Phosphatidylcholine and lysophosphatidylcholine species in HCMV-infected human foreskin fibroblasts, vehicle-treated, 72 h after infection

Human foreskin fibroblasts (hTERT-immortalized) were held at confluence, serum-starved, and infected with human cytomegalovirus (strain TB40/E-GFP) in serum-free medium. The cells were then given water, which served as the vehicle control for phosphonoacetic acid, an inhibitor of the viral DNA polymerase that blocks genome replication and late viral gene expression. At 72 hours after infection, lipids were extracted with chloroform, normalized to cell number, and phosphatidylcholine (PC) and lysophosphatidylcholine (LPC) species were measured by reversed-phase LC-MS/MS in positive ion mode.

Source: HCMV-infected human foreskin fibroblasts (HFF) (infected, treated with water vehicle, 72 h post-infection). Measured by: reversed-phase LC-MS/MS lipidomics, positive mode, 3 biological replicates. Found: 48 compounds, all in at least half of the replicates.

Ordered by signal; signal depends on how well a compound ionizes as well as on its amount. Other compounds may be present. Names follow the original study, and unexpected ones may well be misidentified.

* PC 34:1
* PC 32:1
* PC 36:2
* PC 34:2
* PC 36:1
* PC 30:0
* PC 36:3
* PC 36:4
* PC 32:2
* PC 38:5
* PC 38:4
* PC 30:1
* PC 38:3
* PC 38:2
* PC 28:0
* PC 34:3
* PC 38:6
* PC 40:5
* PC 34:0
* PC 40:4
* PC 40:7
* PC 36:5
* LPC 18:1
* LPC 18:0
* PC 40:3
* PC 38:1
* PC 40:2
* PC 42:2
* PC 44:2
* PC 42:4
* PC 42:5
* PC 42:1
* PC 28:1
* PC 42:3
* PC 44:1
* PC 40:1
* PC 46:2
* PC 44:3
* LPC 16:1
* PC 44:5
* LPC 20:1
* PC 46:5
* PC 44:4
* LPC 20:3
* LPC 20:4
* PC 48:2
* PC 48:5
* LPC 22:3

Two monounsaturated species, PC 34:1 and PC 32:1, carry most of the signal, followed by PC 36:2 and PC 34:2. PC species with very long combined chains (44 to 48 carbons), which HCMV infection is reported to raise, are detected only at low levels, and LPC species are minor.